== Transferrin receptor protein 1 (TFRC), Sus scrofa [Q8HZV3] ==

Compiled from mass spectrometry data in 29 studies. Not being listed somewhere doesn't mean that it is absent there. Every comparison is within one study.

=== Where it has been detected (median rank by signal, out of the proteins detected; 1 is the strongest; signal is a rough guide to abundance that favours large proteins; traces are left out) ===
anterior pituitary cells [no. 84 of 6400 (1 study)]
blood plasma [no. 200 of 1000 (1 study)]
heart [no. 380 of 1700 (1 study)]
peripheral blood mononuclear cells [no. 550 of 2800 (1 study)]
right ventricle [no. 780 of 5000 (1 study)]
left ventricle [no. 840 of 5000 (1 study)]
endometrium [no. 860 of 5100 (1 study)]
skeletal muscle (thigh) [no. 520 of 1700 (1 study)]
right atrium [no. 950 of 5200 (1 study)]
left atrium [no. 970 of 5200 (1 study)]
granulosa cells [no. 860 of 3700 (2 studies, 520 to 1200)]
cecum [no. 870 of 3500 (1 study)]
skeletal muscle (upper arm) [no. 610 of 1600 (1 study)]
stomach fundus [no. 750 of 2400 (1 study)]
IPEC-J2 cells (Sus scrofa with Salmonella enterica) [no. 720 of 2100 (1 study)]
IPEC-J2 cells [no. 720 of 2000 (1 study)]
distal colon [no. 910 of 3200 (1 study)]
skeletal muscle [no. 800 of 2200 (2 studies, 400 to 1200)]
liver [no. 1100 of 3700 (2 studies, 940 to 1200)]
heart left ventricle [no. 870 of 2400 (2 studies, 830 to 910)]
proximal colon [no. 1100 of 3500 (1 study)]
fermented sausage (Sus scrofa with Lactococcus lactis) [no. 870 of 1900 (1 study)]
pancreatic ductal organoids [no. 1900 of 8300 (1 study)]
muscle satellite cells [no. 1200 of 2700 (1 study)]
kidney [no. 1500 of 3300 (1 study)]
pancreas [no. 2100 of 6500 (2 studies, 1600 to 2600)]
duodenum [no. 1600 of 3500 (1 study)]
stomach pylorus [no. 1600 of 3000 (1 study)]
longissimus dorsi muscle [no. 2400 of 5100 (1 study)]
ileum [no. 2000 of 3300 (1 study)]
pituitary gland [no. 2800 of 6400 (1 study)]
caudate nucleus [no. 2800 of 5100 (1 study)]
lung [no. 3200 of 6100 (1 study)]
cerebral cortex [no. 3200 of 4600 (1 study)]

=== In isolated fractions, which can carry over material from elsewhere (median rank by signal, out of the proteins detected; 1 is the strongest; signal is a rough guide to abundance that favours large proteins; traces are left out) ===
gastric parietal cells, tubulovesicles [no. 280 of 2400 (1 study)]
gastric parietal cells, stimulation-associated vesicles [no. 300 of 2400 (1 study)]
blood plasma, depleted of abundant proteins [no. 260 of 1100 (1 study)]

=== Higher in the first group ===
postnatal day 28 vs adult, in liver microsomes of Göttingen minipigs: 3.7-fold (n=4)
postnatal day 7 vs adult, in liver microsomes of Göttingen minipigs: 2.8-fold (n=4)

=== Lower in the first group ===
abdominal sepsis with early APRV vs sham laparotomy, in blood plasma of female Yorkshire pigs depleted of abundant proteins, 36 h into the experiment: 2.4-fold (n=4)
6 months vs 0 months old, small-body Lijiang pigs, in longissimus dorsi muscle of small-body Lijiang pigs: 5.2-fold (n=3)
differentiated vs proliferating, DMD, in satellite cells isolated from skeletal muscle of 3-day-old pigs and expanded in culture: 1.6-fold (n=4)
DMD exon 52 deletion vs wild type, younger than 1 week, in skeletal muscle of domestic pigs: 7.8-fold (n=4)